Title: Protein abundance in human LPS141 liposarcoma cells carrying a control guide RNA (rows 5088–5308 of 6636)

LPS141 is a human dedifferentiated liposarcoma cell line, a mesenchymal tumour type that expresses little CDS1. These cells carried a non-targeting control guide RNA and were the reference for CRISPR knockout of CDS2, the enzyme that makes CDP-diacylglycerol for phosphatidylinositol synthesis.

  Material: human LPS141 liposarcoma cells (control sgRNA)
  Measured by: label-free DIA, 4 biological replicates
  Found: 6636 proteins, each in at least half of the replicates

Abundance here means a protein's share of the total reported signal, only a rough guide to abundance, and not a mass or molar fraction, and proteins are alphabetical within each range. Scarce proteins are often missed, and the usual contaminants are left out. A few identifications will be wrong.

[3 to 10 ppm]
  ACOT8
  ACVR1
  AHCYL2
  AJUBA
  AKAP9
  ALG6
  ALX4
  ANAPC10
  ANAPC16
  ANKRD40
  ANKS1A
  AP3M2
  APAF1
  ARB2A
  ARFGEF3
  ARFRP1
  ARG2
  ARHGEF11
  ARHGEF28
  ARID2
  ARID4B
  ARL15
  ARMCX1
  ARNT
  ARVCF
  ATAD2
  ATG2A
  ATP7A
  ATRAID
  B4GALT1
  BANP
  BRD8
  BRPF1
  C2orf42
  C5orf22
  CAMLG
  CAMSAP1
  CCDC71L
  CCNYL1
  CDC42EP1
  CDC42EP3
  CDK7
  CDKN1A
  CDKN1C
  CKAP2
  CLNS1A
  CMC4
  CNTRL
  COQ9
  CRACD
  CREBBP
  DDHD2
  DENND6A
  DESI1
  DMXL1
  DMXL2
  DNAJB2
  DOCK11
  DPP8
  DSN1
  DVL1
  ELF1
  ENPP4
  EP400
  ESPL1
  FAR1
  FASTKD5
  FBXO30
  FLI1
  FMNL2
  FRMD4A
  FYN
  FZD2
  FZD6
  FZD7
  GDE1
  GEM
  GLIPR1
  GPALPP1
  GTF2H1
  H2BC17
  HELZ
  HELZ2
  HEMK2
  HLA-E
  HMG20B
  HSD17B2
  IAH1
  INO80C
  INPP5A
  INTS12
  INTS5
  IRAK4
  IRF2
  ISG20
  ITCH
  KATNAL1
  KATNB1
  KCTD15
  KDELR3
  KHNYN
  KIAA0319L
  KIAA0930
  KIAA1191
  KIF21A
  KIF21B/KIF7/KIF21A
  KIFAP3
  KMT2A
  KSR1
  KYNU
  LIMD2
  LMBRD2
  LOX
  LRCH2/LRCH3
  LYST
  MADD
  MAFG/MAFK/MAFF
  MAP3K7
  MARS2
  MB21D2
  MBIP
  MBOAT2
  MEGF8
  METTL13
  METTL5
  MGAT2
  MKNK1
  MRAS
  MRPL16
  MRPL30
  NME6
  NOL12
  NSD2
  NSD3
  NSRP1
  NT5C3A
  NUDT14
  OIP5
  PARP9
  PEDS1
  PEX3
  PHACTR2
  PIAS1
  PIK3R2
  PLCD3
  PLCL2
  PLSCR4
  POLR3B
  POP4
  PPIL2
  PPM1H
  PPP2R5B/PPP2R5E
  PRKG1
  PRRC2B
  PSG4/PSG6/PSG7/…
  PSMB10
  PTGR3
  PTPN21
  PTPRK
  PUS7
  RABGEF1
  RAD18
  RALGAPB
  RAPGEF6
  RFK
  RMC1
  RNASEH2B
  RNASEL
  RND3
  RNF123
  RNFT1
  SCML2
  SEC11C
  SELENOW
  SEPTIN3
  SHROOM1
  SLAIN2
  SLC16A2
  SLC26A6
  SLIT2
  SORBS1
  SORL1
  SP2
  SPG11
  SPICE1
  SPPL2A
  SPTY2D1
  SRCAP
  STK11IP
  STK38
  SYF2
  SYPL2
  TASOR
  TDG
  TIMP2
  TMEM101
  TMEM126B
  TMEM63B
  TMF1
  TMLHE
  TPRG1L
  TSC2
  TSEN34
  TTC28
  TTC9C
  UBE2F
  UBTD2
  UPRT
  VPS26C
  VPS52
  WDR83
  WWP2
  ZDHHC13
  ZFAND3
  ZGPAT
  ZMYM2
  ZNF148
  ZNF292
  ZNF511
  ZNF532
  ZSWIM8